PYM homolog 1, exon junction complex associated factor (Pym1), Rattus norvegicus

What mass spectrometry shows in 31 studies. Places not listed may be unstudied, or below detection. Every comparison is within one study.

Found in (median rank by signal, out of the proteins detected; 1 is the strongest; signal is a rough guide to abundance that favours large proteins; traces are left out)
INS-1 cells  rank 1300 of 5000 (1 study)
heart primordium  rank 1600 of 7200 (1 study)
glomerulus  rank 1600 of 6200 (1 study)
cultured neuronal cells  rank 1800 of 6300 (1 study)
primitive heart tube  rank 1900 of 7100 (1 study)
cardiomyocytes  rank 1700 of 4000 (1 study)
spinal cord  rank 2300 of 6700 (2 studies, 1600 to 2900)
kidney  rank 2400 of 7300 (3 studies, 2100 to 4000)
testis  rank 2200 of 5600 (1 study)
PC12 cells  rank 1800 of 3700 (2 studies, 1700 to 1900)
liver  rank 1900 of 4100 (3 studies, 610 to 2000)
kidney tubules  rank 2300 of 5900 (1 study)
submandibular gland  rank 2200 of 4700 (1 study)
thymus  rank 2000 of 3800 (1 study)
bone marrow mesenchymal stromal cells  rank 3000 of 7300 (1 study)
lung  rank 3300 of 7600 (2 studies, 2900 to 3600)
heart  rank 2600 of 4400 (5 studies, 770 to 3600)
hippocampus  rank 3400 of 6800 (4 studies, 2300 to 4300)
INS-1E cells  rank 4200 of 10000 (1 study)
cortical neurons  rank 3100 of 4700 (1 study)
neurointermediate lobe of pituitary  rank 4800 of 7000 (1 study)

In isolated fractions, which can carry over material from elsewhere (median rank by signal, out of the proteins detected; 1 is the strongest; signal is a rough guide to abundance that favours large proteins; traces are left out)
INS-1E cells, membranes  rank 2800 of 9300 (1 study)

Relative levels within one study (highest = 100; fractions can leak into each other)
fractions of INS-1E cells: cytoplasm 100, membranes 91, whole 55, nucleus 17

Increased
angiotumoroid (tumor cells plus microvascular fragments) vs microvascular fragment spheroid — angiotumoroids of primary rat breast tumor cells co-cultured with adipose-derived microvascular fragments in low-attachment culture vs spheroids of rat adipose-derived microvascular fragments grown in low-attachment culture — 1.5-fold (n=4)

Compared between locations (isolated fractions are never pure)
defect callus with scaffold vs contralateral bone, diabetic rats, 21 days — femoral bone tissue of rats — 1.8-fold higher (n=4)
nucleus vs total lysate — Rattus norvegicus INS-1E cells — 3.1-fold lower (n=3)
lung vs kidney — Rattus norvegicus — 1.5-fold lower (n=4)